## Proteome of human skull bone with its marrow, from autopsy (rows 1–300 of 5113)

Pieces of skull were collected at autopsy and analysed whole, so each sample holds both mineralized bone and the marrow inside it. The skull marrow is linked to the outer brain covering (the dura) by small channels through the bone, through which immune cells can move. Donors varied in age and cause of death.

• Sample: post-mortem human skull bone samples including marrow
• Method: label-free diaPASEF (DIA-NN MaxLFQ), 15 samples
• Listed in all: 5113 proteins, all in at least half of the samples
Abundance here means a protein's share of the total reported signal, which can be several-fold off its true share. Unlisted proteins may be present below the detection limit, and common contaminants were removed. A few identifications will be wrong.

1. COL1A2; 2.3%
2. COL1A1; 2%
3. ALB; 1.9%
4. H4C1; 1.3%
5. HBD; 1.1%
6. PRDX2; 1%
7. DEFA1/DEFA3; 0.9%
8. MPO; 0.89%
9. ACTB/ACTG1; 0.88%
10. COL3A1; 0.87%
11. CA1; 0.78%
12. VIM; 0.73%
13. CAT; 0.65%
14. SLC4A1; 0.64%
15. HBA1; 0.64%
16. APOA1; 0.61%
17. CTSG; 0.61%
18. S100A8; 0.61%
19. IGHA1; 0.57%
20. S100A9; 0.56%
21. LTF; 0.55%
22. HBB; 0.55%
23. H3-3A; 0.54%
24. S100A6; 0.52%
25. FGB; 0.51%
26. TUBA1A; 0.5%
27. SERPINA1; 0.49%
28. H2BK1/H2BC5/H2BC1; 0.48%
29. H1-4/H1-3/H1-2; 0.46%
30. LYZ; 0.45%
31. H2AC21; 0.45%
32. TKT; 0.41%
33. ANXA1; 0.4%
34. PRDX6; 0.4%
35. HP; 0.38%
36. PKM; 0.37%
37. CAMP; 0.36%
38. SERPINA3; 0.33%
39. UBA52; 0.33%
40. ANXA5; 0.32%
41. ELANE; 0.31%
42. EPX; 0.31%
43. FABP4; 0.3%
44. HSP90B1; 0.3%
45. TF; 0.29%
46. ATP5F1B; 0.28%
47. P4HB; 0.28%
48. GAPDH; 0.27%
49. TPM3; 0.27%
50. HSPA8; 0.27%
51. MYH9; 0.26%
52. STOM; 0.26%
53. PRTN3; 0.26%
54. TPI1; 0.26%
55. H2BC5; 0.26%
56. PDIA3; 0.25%
57. ATP5F1A; 0.25%
58. CA2; 0.24%
59. ENO1; 0.24%
60. LDHB; 0.24%
61. GSN; 0.24%
62. H3-7; 0.24%
63. SERPINB1; 0.24%
64. SPINK5; 0.24%
65. PPIB; 0.23%
66. VTN; 0.23%
67. FTL; 0.23%
68. LDHA; 0.23%
69. NPM1; 0.23%
70. LMNA; 0.23%
71. A2M; 0.23%
72. AHSG; 0.22%
73. IGHG1; 0.21%
74. ANXA2; 0.21%
75. IGHG2; 0.21%
76. HSPA5; 0.21%
77. EEF1A2; 0.21%
78. HPX; 0.2%
79. SMCHD1; 0.2%
80. CALR; 0.19%
81. EEF1A1P5; 0.19%
82. FGG; 0.19%
83. ACTBL2; 0.18%
84. MSN; 0.18%
85. LGALS1; 0.18%
86. H1-5; 0.18%
87. FGA; 0.18%
88. PPIA; 0.18%
89. PRDX1; 0.18%
90. PRDX3; 0.17%
91. ORM1; 0.17%
92. C3; 0.17%
93. TTN; 0.17%
94. HSPE1; 0.16%
95. POTEF/POTEI/POTEJ/…; 0.16%
96. LCP1; 0.16%
97. FLNA; 0.16%
98. H2AC4/H2AC20/H2AC18/…; 0.16%
99. HNRNPA2B1; 0.16%
100. CORO1A; 0.16%
101. H1-0; 0.16%
102. S100A4; 0.15%
103. ANXA3; 0.15%
104. NCL; 0.15%
105. SPP1; 0.15%
106. PRG2; 0.15%
107. VCP; 0.15%
108. SPTA1; 0.14%
109. HSPA6/HSPA7; 0.14%
110. BLVRB; 0.14%
111. EEF1G; 0.14%
112. SPTB; 0.14%
113. PFN1; 0.14%
114. YWHAZ; 0.14%
115. ANXA6; 0.14%
116. TXN; 0.14%
117. RAC2/RAC1; 0.13%
118. HSP90AA1; 0.13%
119. CANX; 0.13%
120. STXBP5; 0.13%
121. SOD1; 0.13%
122. GCA; 0.13%
123. HSPA1A/HSPA1B; 0.13%
124. CFL1; 0.13%
125. TUBA4A; 0.13%
126. TNNC2; 0.12%
127. HMGB1; 0.12%
128. LAMP2; 0.12%
129. HSPB1; 0.12%
130. YWHAE; 0.12%
131. HSP90AB1; 0.12%
132. TUBB; 0.12%
133. MX1; 0.12%
134. THBS1; 0.12%
135. PGD; 0.12%
136. IGKC; 0.12%
137. FTH1; 0.12%
138. XIRP1; 0.11%
139. ALMS1; 0.11%
140. CLC; 0.11%
141. HMGB2; 0.11%
142. AHSP; 0.11%
143. SERPINC1; 0.11%
144. GANAB; 0.11%
145. SLC2A1; 0.11%
146. TUBAL3/TUBA4A/TUBA8; 0.11%
147. HSPD1; 0.11%
148. RNASE2; 0.11%
149. DDT; 0.11%
150. RPN1; 0.11%
151. MNDA; 0.11%
152. HBG1/HBG2; 0.11%
153. TPM4; 0.11%
154. CTSD; 0.11%
155. APOA2; 0.11%
156. TRAP1; 0.11%
157. GPI; 0.11%
158. PPBP; 0.11%
159. RPSA; 0.11%
160. GC; 0.11%
161. EEF2; 0.1%
162. ACSL6; 0.1%
163. MYL6; 0.1%
164. CHAD; 0.1%
165. ANXA4; 0.099%
166. SSR1; 0.099%
167. H2AZ1/H2AZ2; 0.095%
168. H2BC17/H2BC20P/H2BC19P/…; 0.094%
169. PGK1; 0.094%
170. ALDOA; 0.094%
171. RACK1; 0.093%
172. TALDO1; 0.092%
173. HNRNPK; 0.092%
174. ACTN4; 0.092%
175. ZNF324; 0.092%
176. HNRNPU; 0.092%
177. RPS9; 0.091%
178. F2; 0.091%
179. CUL3; 0.09%
180. RNASE3; 0.09%
181. COX5A; 0.089%
182. RETN; 0.089%
183. FABP5; 0.088%
184. ACTN1; 0.087%
185. AHCYL1; 0.086%
186. XPNPEP3; 0.086%
187. ACP1; 0.086%
188. S100A12; 0.085%
189. RAN; 0.084%
190. TUBA3E/TUBA1A; 0.084%
191. CD5; 0.084%
192. FN1; 0.082%
193. PSAP; 0.082%
194. CLIC1; 0.082%
195. RAP1B/RAP1A; 0.081%
196. MYL9; 0.081%
197. RPS7; 0.081%
198. YWHAB; 0.081%
199. ANK1; 0.081%
200. NSFL1C; 0.081%
201. CCT8; 0.08%
202. PRDX5; 0.08%
203. HNRNPC; 0.08%
204. TPM1; 0.08%
205. MYCLP1; 0.08%
206. TLN1; 0.079%
207. ARHGDIB; 0.079%
208. MB; 0.077%
209. IQGAP1; 0.077%
210. PHB1; 0.077%
211. SELENBP1; 0.077%
212. DPT; 0.076%
213. PNP; 0.076%
214. APOD; 0.076%
215. SERPINF1; 0.076%
216. ARF3/ARF1; 0.075%
217. PSMA4; 0.075%
218. FBN1; 0.075%
219. BPGM; 0.074%
220. RPL10A; 0.074%
221. PDIA4; 0.074%
222. LCN2; 0.074%
223. MYL12B/MYL12A; 0.073%
224. MDH1; 0.073%
225. FNIP2; 0.073%
226. EPHX1; 0.073%
227. CP; 0.073%
228. MMP9; 0.073%
229. PDIA6; 0.073%
230. TCEAL9; 0.072%
231. EIF5A; 0.072%
232. UBE2V1/UBE2V2; 0.072%
233. RPS2; 0.072%
234. IGHM; 0.071%
235. PRKCSH; 0.071%
236. RPS15A; 0.071%
237. RHOC/RHOA; 0.069%
238. VCL; 0.069%
239. IDH2; 0.069%
240. RPS13; 0.068%
241. LMNB2; 0.068%
242. EEA1; 0.068%
243. RPS3; 0.068%
244. HNRNPA1; 0.067%
245. PEBP1; 0.067%
246. TUFM; 0.067%
247. BPI; 0.067%
248. CYB5R3; 0.067%
249. TAPT1; 0.066%, detected in 13 of 15
250. ITGB2; 0.066%
251. SYNPO2; 0.066%
252. S100P; 0.066%
253. TXNDC5; 0.066%
254. COL6A3; 0.066%
255. SERPING1; 0.065%
256. WDR1; 0.065%
257. C1QB; 0.064%
258. CALM1/CALM2/CALM3; 0.064%
259. GDI2; 0.064%
260. JAK3; 0.064%
261. CLTC; 0.063%
262. CEACAM6; 0.063%
263. RPL35; 0.063%
264. MRPL38; 0.063%
265. COX4I1; 0.062%
266. BGN; 0.062%
267. APOB; 0.062%
268. CKM; 0.062%
269. RPS4X; 0.062%
270. RPL4; 0.062%
271. ANXA11; 0.062%
272. HADHB; 0.061%
273. FLNC; 0.06%
274. RPS16; 0.06%
275. TPP1; 0.059%
276. AHCY; 0.059%
277. CCT2; 0.059%
278. CAPZB; 0.059%
279. ITGAM; 0.059%
280. CLU; 0.059%
281. DDOST; 0.059%
282. UBE2N; 0.059%
283. IGLC3; 0.058%
284. ORM2; 0.058%
285. KNG1; 0.058%
286. LGALS3; 0.058%
287. RPS25; 0.058%
288. RPS18; 0.058%
289. ANXA7; 0.057%
290. TTR; 0.057%
291. CD36; 0.057%
292. CTSB; 0.057%
293. SPP2; 0.056%
294. DDX39A/DDX39B; 0.056%
295. UGP2; 0.056%
296. RPL6; 0.056%
297. HSPA9; 0.056%
298. RPLP2; 0.056%
299. RAB28; 0.056%
300. FNDC3A; 0.056%, detected in 8 of 15

Type I collagens from the bone matrix lead the list, with type III collagen also high. Alongside them are blood proteins such as albumin and hemoglobins, and neutrophil granule proteins such as myeloperoxidase, defensins and cathepsin G from the marrow. FABP4 points to marrow fat cells.